Title: GalCer 18:1;O2/20:0

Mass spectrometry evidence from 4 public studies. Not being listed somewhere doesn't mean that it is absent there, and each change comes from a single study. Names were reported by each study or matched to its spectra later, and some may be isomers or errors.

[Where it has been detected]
- brain (Mus musculus): 2 studies
- liver (Homo sapiens): 1 study
- blood plasma (Homo sapiens): 1 study
- urine (Homo sapiens): 1 study
- HEK293 cells (Homo sapiens): 1 study
- cortical neurons (Mus musculus): 1 study